**Homo sapiens DOP1B, Protein DOP1B (entries 1 to 188 of 376)**

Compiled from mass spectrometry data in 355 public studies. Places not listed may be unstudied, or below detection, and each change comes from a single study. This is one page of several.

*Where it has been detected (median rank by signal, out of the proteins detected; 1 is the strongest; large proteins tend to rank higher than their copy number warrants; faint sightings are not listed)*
  THP-1 macrophages (Homo sapiens with Vaccinia virus) [#860 of 7200 (1 study)]
  patient-derived tumoroids [#910 of 6600 (1 study)]
  VCaP cells [#910 of 6300 (2 studies, 450 to 1400)]
  SNU-423 cells [#970 of 6600 (1 study)]
  prostate cancer organoids [#1100 of 7100 (1 study)]
  MCF7 and T47D cells [#1300 of 7400 (1 study)]
  TIG-3 cells [#1300 of 6700 (1 study)]
  intestinal organoid monolayers (Homo sapiens with microbial community) [#1300 of 6300 (1 study)]
  subcutaneous adipose tissue [#1100 of 3900 (2 studies, 1000 to 1100)]
  NCI-H2030 cells [#1300 of 6200 (1 study)]
  semen [#600 of 1300 (2 studies, 400 to 800)]
  organotypic epidermis [#1400 of 6700 (1 study)]
  sperm [#1100 of 3800 (4 studies, 350 to 1900)]
  colon cancer cells [#1400 of 6100 (1 study)]
  exocrine pancreas parenchyma [#1400 of 5900 (1 study)]
  iPSC-derived macrophages [#1200 of 3700 (3 studies, 1000 to 1500)]
  colon goblet cells [#1600 of 6800 (1 study)]
  intestinal epithelial cell monolayers [#1400 of 5500 (1 study)]
  TT cells [#1700 of 8100 (1 study)]
  Hep3B2.1-7 cells [#1600 of 6600 (1 study)]
  kidney tubular epithelial cells [#2000 of 9200 (1 study)]
  renal proximal tubular epithelial cells (Homo sapiens with BK polyomavirus) [#1800 of 7500 (1 study)]
  HEK293 Flp-In cells [#2000 of 8400 (1 study)]
  ARPE-19 cells [#2000 of 8300 (1 study)]
  renal proximal tubular epithelial cells [#1900 of 7500 (1 study)]
  pancreatic stroma [#1600 of 5300 (1 study)]
  prostate [#1500 of 4700 (2 studies)]
  blood neutrophils [#1400 of 4000 (7 studies, 1000 to 2700)]
  SK-BR-3 cells [#1700 of 5700 (2 studies, 1200 to 2200)]
  COR-L24 cells [#2200 of 8500 (1 study)]
  CHME3 cells [#1500 of 3800 (1 study)]
  THP-1 macrophages [#1800 of 5500 (7 studies, 800 to 2600)]
  MDA-MB-231-LM2 cells [#1900 of 5600 (1 study)]
  germinal vesicle oocytes [#1900 of 6000 (1 study)]
  heart left ventricle [#1900 of 5500 (3 studies, 1400 to 5200)]
  diffuse intrinsic pontine glioma cells [#1600 of 4100 (1 study)]
  prostate tumor orthograft (Homo sapiens with Mus musculus) [#1300 of 2700 (1 study)]
  LM2 cells [#2300 of 7400 (1 study)]
  low-density neutrophils [#1500 of 3200 (1 study)]
  MCF7 cells [#2200 of 6500 (14 studies, middle half 1800 to 3200)]
  colon organoids [#2000 of 5400 (2 studies, 960 to 3000)]
  monocyte-derived macrophages [#2000 of 5000 (8 studies, middle half 1100 to 2400)]
  2-cell embryo [#2200 of 6100 (1 study)]
  GAMG cells [#2300 of 7000 (2 studies, 1700 to 3000)]
  RERF-LC-KJ cells [#1600 of 3300 (1 study)]
  Jurkat cells [#2500 of 7700 (3 studies, 1600 to 5300)]
  pleura [#2100 of 5500 (1 study)]
  esophagus [#2200 of 5900 (2 studies, 1900 to 2500)]
  fibroblasts [#2500 of 7300 (1 study)]
  intestine [#1500 of 2600 (1 study)]
  fibroblasts (Homo sapiens with Murine respirovirus) [#2500 of 7300 (1 study)]
  metastatic pancreatic ductal adenocarcinoma tumor [#2500 of 7000 (1 study)]
  nasal mucosa [#1900 of 4000 (1 study)]
  hTERT RPE-1 cells [#2600 of 7800 (2 studies, 1300 to 4000)]
  microglia [#2600 of 7200 (1 study)]
  colon mucosa [#2000 of 4200 (3 studies, 1900 to 2400)]
  U937 cells [#2200 of 5400 (6 studies, 1800 to 3700)]
  MDA-MB-468 cells [#2500 of 6700 (3 studies, 1800 to 2900)]
  SEM cells [#2700 of 8100 (1 study)]
  mature monocyte-derived dendritic cells [#1900 of 3800 (1 study)]
  breast tumor [#2300 of 5800 (2 studies, 1300 to 3400)]
  neutrophils [#1800 of 3200 (3 studies, 1200 to 2500)]
  mature monocyte-derived dendritic cells (Homo sapiens with human herpesvirus 2) [#1900 of 3800 (1 study)]
  podocytes [#1600 of 2400 (1 study)]
  enteroids [#2500 of 6300 (1 study)]
  MFM223 and MDA-MB-231 cells [#2700 of 6900 (1 study)]
  BT-20 cells [#2900 of 8100 (1 study)]
  SUM159PT cells [#2600 of 6400 (2 studies, 2100 to 3100)]
  colorectal cancer organoids [#2600 of 6300 (2 studies, 2500 to 2700)]
  mesenchymal stem cells [#2800 of 6900 (2 studies, 1700 to 3900)]
  LS180 cells [#3500 of 11000 (1 study)]
  mature monocyte-derived dendritic cells (Homo sapiens with human herpesvirus 1) [#2100 of 3800 (1 study)]
  BT-549 cells [#2900 of 7200 (2 studies)]
  KBM-7 cells [#3000 of 7500 (1 study)]
  BJ fibroblasts [#1700 of 2500 (1 study)]
  hCMEC/D3 cells [#2000 of 3200 (1 study)]
  iPSC-derived neural cells [#3100 of 8300 (1 study)]
  transplanted colon organoids [#2400 of 4700 (1 study)]
  sputum [#1800 of 2600 (1 study)]
  monocyte-derived mature dendritic cells [#2200 of 3900 (1 study)]
  OCI cells [#1900 of 2900 (1 study)]
  LNCaP AI cells [#2900 of 6700 (1 study)]
  RCC4 cells [#2800 of 6300 (1 study)]
  SKM-1 cells [#2800 of 6000 (1 study)]
  T47D cells [#2700 of 5700 (4 studies, 1500 to 3200)]
  monocyte-derived mature dendritic cells (Homo sapiens with Human alphaherpesvirus 2) [#2200 of 3900 (1 study)]
  pancreatic neuroendocrine neoplasm [#3000 of 7000 (1 study)]
  mesangial cells [#3000 of 6800 (1 study)]
  HL-60 cells [#2800 of 5800 (2 studies, 2300 to 3300)]
  OCI-AML2 cells [#2700 of 5200 (2 studies, 2500 to 2800)]
  HT-1080 cells [#3400 of 8900 (1 study)]
  NCI-H292 cells [#2800 of 6000 (1 study)]
  HMC3 cells [#3300 of 8200 (1 study)]
  monocyte-derived mature dendritic cells (Homo sapiens with Human alphaherpesvirus 1) [#2300 of 3900 (1 study)]
  NCI-H1568 cells [#3100 of 7200 (1 study)]
  prefrontal cortex [#3400 of 8500 (1 study)]
  pancreatic islets [#2800 of 5800 (2 studies, 2800 to 2900)]
  colorectal adenoma [#2700 of 5200 (2 studies, 2500 to 2900)]
  colon [#2500 of 4400 (5 studies, 1800 to 3300)]
  lung tumor [#3100 of 6800 (2 studies, 2600 to 3600)]
  Mast97 cells [#3500 of 8700 (1 study)]
  macrophages [#2300 of 3600 (2 studies, 2000 to 2600)]
  BT-474 cells [#3000 of 5800 (4 studies, 850 to 3300)]
  myoblasts (Homo sapiens with Zika virus) [#2200 of 3300 (1 study)]
  MAST109 cells [#3600 of 8700 (1 study)]
  LNCaP cells [#3700 of 8800 (1 study)]
  D283 Med cells [#3800 of 9600 (1 study)]
  urothelial cells (Homo sapiens with BK polyomavirus) [#3400 of 7500 (1 study)]
  skeletal muscle [#2800 of 5100 (1 study)]
  urothelial cells [#3500 of 7500 (1 study)]
  THP-1 cells [#3100 of 5900 (8 studies, middle half 2900 to 3700)]
  PANC-1 cells [#3500 of 7500 (4 studies, 3400 to 4000)]
  TEX cells [#3300 of 6800 (1 study)]
  SaOS-2 cells [#3400 of 7000 (1 study)]
  KCNR cells [#3800 of 8700 (1 study)]
  HFFF-TERT fibroblasts (Homo sapiens with human cytomegalovirus) [#3500 of 7300 (1 study)]
  HFFF2 cells [#3300 of 6700 (1 study)]
  AML cells [#3100 of 5800 (2 studies, 2100 to 4200)]
  PC-3 cells [#3600 of 7500 (3 studies, 3300 to 5300)]
  vertebra bone marrow [#3000 of 5400 (1 study)]
  colorectal tumor [#3700 of 8000 (2 studies, 3000 to 4400)]
  PLB-985 cells [#3200 of 5900 (1 study)]
  Hs 578T cells [#3100 of 5600 (2 studies, 2900 to 3300)]
  MDA-MB-231 cells [#3500 of 7000 (9 studies, middle half 2600 to 4200)]
  peripheral blood mononuclear cells [#3200 of 5900 (3 studies, 2400 to 4300)]
  cultured cancer cells [#3800 of 8300 (1 study)]
  SH-SY5Y cells [#3900 of 8700 (7 studies, 990 to 5800)]
  pancreas [#3300 of 6300 (2 studies, 2900 to 3800)]
  HCT116 cells [#3800 of 7900 (6 studies, 1500 to 5200)]
  pelvis [#3100 of 5400 (1 study)]
  skull [#3000 of 5100 (1 study)]
  lung [#4200 of 9800 (2 studies, 2800 to 5600)]
  Caco-2 cells (Homo sapiens with Severe acute respiratory syndrome coronavirus 2) [#3100 of 5200 (1 study)]
  bronchoalveolar lavage fluid [#2900 of 4600 (1 study)]
  foreskin fibroblasts [#3700 of 7200 (1 study)]
  embryonic stem cells [#4200 of 9200 (2 studies, 3700 to 4700)]
  cerebral cortex [#3300 of 5600 (1 study)]
  induced neurons [#3800 of 7600 (3 studies, 3600 to 4600)]
  breast [#3400 of 5900 (1 study)]
  HepG2 cells [#4000 of 8200 (5 studies, 3300 to 6300)]
  HaCaT cells [#4100 of 8400 (3 studies, 1100 to 5600)]
  HEK293 cells [#3900 of 7700 (11 studies, middle half 3300 to 5100)]
  HFFF-TERT fibroblasts (Homo sapiens with Human betaherpesvirus 5) [#3700 of 7000 (2 studies, 3500 to 4000)]
  EOL-1 cells [#3400 of 5900 (1 study)]
  MM.1S cells [#3700 of 6800 (3 studies, 260 to 4600)]
  Flp-In 293 cells [#3900 of 7700 (1 study)]
  MOLM-13 cells [#3900 of 7600 (2 studies, 3800 to 4000)]
  pancreatic cancer cells [#3800 of 7000 (2 studies, 2900 to 4700)]
  cortical organoids [#3500 of 6100 (1 study)]
  OCI-AML3 cells [#3500 of 6000 (1 study)]
  vertebra [#3400 of 5700 (1 study)]
  jejunal enteroids [#3700 of 6700 (1 study)]
  skin organoid epidermis [#3900 of 7100 (1 study)]
  BJ-5ta cells [#3700 of 6400 (1 study)]
  SCaBER cells [#3400 of 5400 (1 study)]
  U251 cells [#3700 of 6500 (2 studies, 3500 to 3900)]
  bone marrow mesenchymal stem cells [#3400 of 5500 (2 studies, 2600 to 4300)]
  NCI-H660 cells [#4500 of 9500 (1 study)]
  mammary xenograft tumor (Homo sapiens with Mus musculus) [#4200 of 8100 (1 study)]
  osteoblasts [#3900 of 7100 (1 study)]
  stem cell-derived islets [#3200 of 4700 (1 study)]
  pancreatic tumor [#4200 of 8200 (2 studies, 3100 to 5400)]
  PL-21 cells [#3500 of 5700 (1 study)]
  medulloblastoma [#4200 of 8200 (1 study)]
  MV4-11 cells [#4200 of 8100 (2 studies, 4100 to 4300)]
  1321N1 cells [#4900 of 11000 (1 study)]
  medulloblastoma tumor [#4300 of 8300 (1 study)]
  RKO cells [#4100 of 7400 (1 study)]
  U1 cells (Homo sapiens with Human immunodeficiency virus 1) [#3800 of 6400 (1 study)]
  SIG-M5 cells [#3600 of 5800 (1 study)]
  hepatic stellate cells [#3800 of 6400 (1 study)]
  pelvis bone marrow [#3600 of 5500 (1 study)]
  ovarian tumor [#3800 of 6400 (1 study)]
  MIA PaCa-2 cells [#4000 of 6800 (5 studies, 3500 to 5400)]
  iPSC-derived microglia [#3900 of 6500 (3 studies, 780 to 4400)]
  peripheral blood AML blasts [#3600 of 5500 (1 study)]
  U-87 MG cells [#4300 of 7900 (2 studies, 3400 to 5200)]
  DLD-1 cells [#4600 of 8900 (3 studies, 4200 to 5000)]
  GSC456 glioblastoma stem cells [#4100 of 7000 (1 study)]
  testis [#3700 of 5700 (1 study)]
  OCI-AML5 cells [#3800 of 5900 (1 study)]
  astrocytes [#3700 of 5600 (1 study)]
  LX-2 cells [#4300 of 7300 (2 studies, 3900 to 4600)]
  A549 cells [#4500 of 7900 (7 studies, 410 to 6100)]
  SW1463 cells [#4600 of 8600 (1 study)]
  iPSC-derived myoblasts [#3800 of 5700 (1 study)]
  Huh7 cells [#5300 of 11000 (1 study)]
  bone marrow plasma cells [#3900 of 5900 (1 study)]